**STMP1 Short transmembrane mitochondrial protein 1, Homo sapiens**

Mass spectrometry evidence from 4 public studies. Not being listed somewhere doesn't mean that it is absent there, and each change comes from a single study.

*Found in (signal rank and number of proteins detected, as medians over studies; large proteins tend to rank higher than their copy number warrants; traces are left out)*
* hepatic stellate cells  rank 1200 of 6400 (1 study)
* bile duct  rank 1300 of 4600 (1 study)
* liver sinusoidal endothelial cells  rank 2000 of 6800 (1 study)
* MCF7 cells  rank 3900 of 8600 (1 study)

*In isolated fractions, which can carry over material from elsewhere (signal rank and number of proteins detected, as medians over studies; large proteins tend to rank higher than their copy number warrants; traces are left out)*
* K562 cells, mitochondria  rank 700 of 3100 (1 study)